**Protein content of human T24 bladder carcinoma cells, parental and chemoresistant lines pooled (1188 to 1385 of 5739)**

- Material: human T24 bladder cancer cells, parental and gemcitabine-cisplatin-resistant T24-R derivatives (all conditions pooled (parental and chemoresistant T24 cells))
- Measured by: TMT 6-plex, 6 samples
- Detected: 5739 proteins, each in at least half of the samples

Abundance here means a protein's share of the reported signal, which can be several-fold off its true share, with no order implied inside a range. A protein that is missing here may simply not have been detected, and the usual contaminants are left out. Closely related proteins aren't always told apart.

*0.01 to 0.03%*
- A0A384N6G7 N-acetyl-D-glucosamine kinase
- A0A384NL93 Cytochrome c oxidase subunit 5B, mitochondrial
- A8K6Q4 cDNA FLJ76888, highly similar to Homo sapiens RNA binding motif protein 6 (RBM6), mRNA
- A8K6V6 N-acetylglucosamine-6-sulfatase
- A8K8X0 cDNA FLJ75187, highly similar to Homo sapiens nap1 P120
- A8KAH7 cDNA FLJ75444, highly similar to Homo sapiens protein kinase, cAMP-dependent, regulatory, type II, alpha (PRKAR2A), mRNA
- AACS Acetoacetyl-CoA synthetase
- AKAP13 AKAP13
- ANKFY1 Rabankyrin-5
- AP1B1 AP-1 complex subunit beta-1
- AP3M1 AP-3 complex subunit mu-1
- ARHG ARHG protein
- ARHGDIB Rho GDP dissociation inhibitor (GDI) beta, isoform CRA_a
- ARL1 ADP-ribosylation factor-like protein 1
- ARL3 ADP-ribosylation factor-like protein 3
- ARMH3 Armadillo-like helical domain-containing protein 3
- ARPC3 Actin-related protein 2/3 complex subunit 3
- ARPC5L Actin-related protein 2/3 complex subunit 5
- ATAD2 ATPase family AAA domain-containing protein 2
- ATP13A1 ATPase type 13A1, isoform CRA_f
- ATP2B1 Plasma membrane calcium-transporting ATPase 1
- ATP6V1H V-type proton ATPase subunit H
- B2RA56 Nicalin
- B2RAQ8 Carnitine O-palmitoyltransferase
- B2RB47 AMP deaminase
- B2RBI2 cDNA, FLJ95525, highly similar to Homo sapiens synapse associated protein 1, SAP47 homolog (Drosophila) (SYAP1), mRNA
- B2RDE1 cDNA, FLJ96568, highly similar to Homo sapiens tropomyosin 3 (TPM3), mRNA
- B2RDX0 cDNA, FLJ96805, highly similar to Homo sapiens SHC SH2-domain binding protein 1 (SHCBP1), mRNA
- B3KMV8 cDNA FLJ12766 fis, clone NT2RP2001520, highly similar to Calcium-binding mitochondrial carrier protein Aralar1
- B3KPZ7 cDNA FLJ32517 fis, clone SMINT1000117, highly similar to Pyruvate dehydrogenase (lipoamide)-phosphatase 1
- B3KRB2 cDNA FLJ33964 fis, clone CTONG2019029, highly similar to Pseudouridylate synthase 7 homolog
- B4DF70 cDNA FLJ60461, highly similar to Peroxiredoxin-2
- B4DWI8 Paraspeckle component 1
- B7Z1Y2 Fructose-bisphosphate aldolase
- B7Z8A2 cDNA FLJ51671, highly similar to Prenylcysteine oxidase
- BAG3 BAG family molecular chaperone regulator 3
- BAIAP2 BAR/IMD domain-containing adapter protein 2
- BCAS2 Pre-mRNA-splicing factor SPF27
- BCAT1 Branched-chain-amino-acid aminotransferase
- BCLAF1 Bcl-2-associated transcription factor 1
- BRAT1 Integrator complex assembly factor BRAT1
- BRIX1 Ribosome biogenesis protein BRX1 homolog
- CASP8 Caspase-8
- CBL E3 ubiquitin-protein ligase CBL
- CBX3 Chromobox homolog 3 (HP1 gamma homolog, Drosophila)
- CDC73 Parafibromin
- CMPK1 UMP-CMP kinase
- COPG2 Coatomer subunit gamma-2
- COPS2 COP9 signalosome complex subunit 2
- COPS3 COP9 signalosome complex subunit 3
- CPOX Oxygen-dependent coproporphyrinogen-III oxidase, mitochondrial
- CRAT Carnitine O-acetyltransferase
- CSK Tyrosine-protein kinase CSK
- DDX54 ATP-dependent RNA helicase DDX54
- DGKA Diacylglycerol kinase
- DHFR Dihydrofolate reductase
- DKFZp762M013 Crooked neck-like protein 1
- DNAJB1 DNAJB1 protein
- DNAJC11 DnaJ homolog subfamily C member 11
- DNPEP Aspartyl aminopeptidase
- DUSP3 Dual specificity protein phosphatase 3
- E5KSX8 Mitochondrial transcription factor A
- EEF1A2 Elongation factor 1-alpha 2
- EHD2 EH domain-containing protein 2
- EIF3K Eukaryotic translation initiation factor 3 subunit K
- ENAH Protein enabled homolog
- EPS15 Epidermal growth factor receptor substrate 15
- ERLIN1 Erlin-1
- ESYT2 Extended synaptotagmin-2
- EXOC2 Exocyst complex component 2
- FAM50A Protein FAM50A
- FDFT1 Squalene synthase
- FDPS Farnesyl pyrophosphate synthase
- FHL2 Four and a half LIM domains protein 2
- GALNT2 Polypeptide N-acetylgalactosaminyltransferase 2
- GNE UDP-N-acetylglucosamine-2-epimerase / N-acetylmannosamine kinase
- GNPDA1 Glucosamine-6-phosphate deaminase 1
- GSDME Gasdermin-E
- HAT1 Histone acetyltransferase type B catalytic subunit
- hCG_1989366 HCG1989366, isoform CRA_a
- HEBP1 Heme-binding protein 1
- HEL-S-90n Nicotinate-nucleotide pyrophosphorylase [carboxylating]
- HMGN5 High mobility group nucleosome-binding domain-containing protein 5
- HPCAL1 HPCAL1 protein
- HTATIP2 Protein HTATIP2
- ILKAP Integrin-linked kinase-associated serine/threonine phosphatase 2C
- ILVBL 2-hydroxyacyl-CoA lyase 2
- ITPA Epididymis secretory sperm binding protein
- JPT1 Jupiter microtubule associated homolog 1
- KIF15 Kinesin-like protein KIF15
- KLC2 Kinesin light chain 2
- KRR1 KRR1 small subunit processome component homolog
- LAMB1 Laminin subunit beta-1
- LARP7 La-related protein 7
- LAS1L Ribosomal biogenesis protein LAS1L
- LRPAP1 Alpha-2-macroglobulin receptor-associated protein
- LRSAM1 E3 ubiquitin-protein ligase LRSAM1
- LUC7L2 Putative RNA-binding protein Luc7-like 2
- LUZP1 Leucine zipper protein 1
- LYPLA1 Acyl-protein thioesterase 1
- MAVS Mitochondrial antiviral-signaling protein
- MCMBP Mini-chromosome maintenance complex-binding protein
- ME1 NADP-dependent malic enzyme
- MLEC Malectin
- MOGS Mannosyl-oligosaccharide glucosidase
- MPST 3-mercaptopyruvate sulfurtransferase
- MRPL39 Large ribosomal subunit protein mL39
- MRPS22 Small ribosomal subunit protein mS22
- Nbla03646 Delta(24)-sterol reductase
- NIT2 Omega-amidase NIT2
- NOL6 Nucleolar protein 6
- NOSIP Nitric oxide synthase-interacting protein
- NUF2 Kinetochore protein Nuf2
- NUFIP2 FMR1-interacting protein NUFIP2
- NUP54 Nucleoporin p54
- NUP85 Nuclear pore complex protein Nup85
- NXF1 Nuclear RNA export factor 1
- OPTN Optineurin
- PARVA Alpha-parvin
- PDCD5 Programmed cell death protein 5
- PDLIM4 PDZ and LIM domain protein 4
- PFDN6 Prefoldin subunit 6
- PFKL ATP-dependent 6-phosphofructokinase, liver type
- PITPNA Phosphatidylinositol transfer protein alpha isoform
- PKN2 Serine/threonine-protein kinase N2
- PLXNB2 Plexin-B2
- POFUT1 GDP-fucose protein O-fucosyltransferase 1
- POLA1 DNA polymerase
- PPIF Peptidyl-prolyl cis-trans isomerase F, mitochondrial
- PPP1R13L Protein phosphatase 1, regulatory (Inhibitor) subunit 13 like, isoform CRA_a
- PPP1R7 Protein phosphatase 1, regulatory subunit 7, isoform CRA_b
- PPP2R5D Serine/threonine-protein phosphatase 2A 56 kDa regulatory subunit delta isoform
- PPP3CA Serine/threonine-protein phosphatase
- PPP6C Serine/threonine-protein phosphatase 6 catalytic subunit
- PPWD1 Peptidylprolyl isomerase domain and WD repeat-containing protein 1
- PSMB3 Proteasome subunit beta
- PTCD3 Small ribosomal subunit protein mS39
- PTGES2 Prostaglandin E synthase 2
- PTPN23 Tyrosine-protein phosphatase non-receptor type 23
- PYCR2 Pyrroline-5-carboxylate reductase
- Q53FB7 Thymidylate synthase
- Q53HV6 NPC intracellular cholesterol transporter 2
- Q5U043 S-(hydroxymethyl)glutathione dehydrogenase
- Q9BTT5 Similar to NADH dehydrogenase (Ubiquinone) 1 alpha subcomplex, 9 (39kD)
- RAB3GAP1 Rab3 GTPase-activating protein catalytic subunit
- RAB5C RAB5C, member RAS oncogene family, isoform CRA_a
- RACGAP1 Rac GTPase activating protein 1, isoform CRA_a
- RBBP7 RBBP7 protein
- RBM12B RNA-binding protein 12B
- RBM15 RNA-binding protein 15
- RELA Transcription factor p65
- RFC2 Replication factor C subunit 2
- RIGI Antiviral innate immune response receptor RIG-I
- RPAP3 RNA polymerase II-associated protein 3
- RPL35A Large ribosomal subunit protein eL33
- RPL37A Large ribosomal subunit protein eL43
- S100A6 Protein S100-A6
- SBNO1 Protein strawberry notch homolog 1
- SEC13 Protein SEC13 homolog
- SGTA Small glutamine-rich tetratricopeptide repeat-containing protein alpha
- SLC25A1 Plasma membrane citrate carrier
- SLC25A11 Mitochondrial 2-oxoglutarate/malate carrier protein
- SMARCA4 SWI/SNF-related matrix-associated actin-dependent regulator of chromatin subfamily A member 4
- SMU1 WD40 repeat-containing protein SMU1
- SNRPA1 U2 small nuclear ribonucleoprotein A'
- SNRPD3 Small nuclear ribonucleoprotein Sm D3
- SNX9 Sorting nexin
- SPAG1 Sperm associated antigen 1, isoform CRA_b
- SPTLC1 Serine palmitoyltransferase, long chain base subunit 1, isoform CRA_a
- STAG2 Cohesin subunit SA-2
- STUB1 E3 ubiquitin-protein ligase CHIP
- SUCLG1 Succinate--CoA ligase [ADP/GDP-forming] subunit alpha, mitochondrial
- TACC3 Transforming acidic coiled-coil-containing protein 3
- TAGLN Transgelin
- TBC1D13 TBC1 domain family member 13
- TBC1D5 TBC1 domain family, member 5, isoform CRA_b
- TBL3 Transducin beta-like protein 3
- TCAF1 TRPM8 channel-associated factor 1
- THRAP3 Thyroid hormone receptor-associated protein 3
- THUMPD3 THUMP domain containing 3, isoform CRA_a
- TK1 Thymidine kinase, cytosolic
- TNPO2 Transportin 2 (Importin 3, karyopherin beta 2b), isoform CRA_b
- TNRC15 Trinucleotide repeat containing 15, isoform CRA_a
- TRIP10 Cdc42-interacting protein 4
- TSFM Elongation factor Ts, mitochondrial
- TSG101 Tumor susceptibility gene 101 protein
- TSR1 Pre-rRNA-processing protein TSR1 homolog
- UBE2K Ubiquitin-conjugating enzyme E2 K
- UBE4B Ubiquitin conjugation factor E4 B
- UCHL5 Ubiquitin carboxyl-terminal hydrolase isozyme L5
- URB1 Nucleolar pre-ribosomal-associated protein 1
- USP47 Ubiquitin carboxyl-terminal hydrolase 47
- VAV2 Guanine nucleotide exchange factor VAV2
- VPS4B Vesicle-fusing ATPase
- XAB2 Pre-mRNA-splicing factor SYF1
- XPO4 Exportin-4
- YKT6 SNARE protein Ykt6
- ZNF598 E3 ubiquitin-protein ligase ZNF598